# Nedd4, E3 ubiquitin-protein ligase Nedd-4 in Drosophila melanogaster

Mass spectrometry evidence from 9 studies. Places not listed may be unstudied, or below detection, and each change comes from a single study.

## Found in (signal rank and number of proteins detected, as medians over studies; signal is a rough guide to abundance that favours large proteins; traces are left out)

• S2R+ cells  rank 1300 of 4200 (1 study)
• head  rank 1700 of 4600 (4 studies, 670 to 2100)
• testis  rank 2100 of 5700 (1 study)
• larva  rank 2100 of 5100 (2 studies, 1900 to 2300)
• prepupa  rank 3000 of 6900 (1 study)

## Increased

• salm knockdown vs wild type [indirect flight muscles of adult Drosophila melanogaster]: 2-fold (n=2)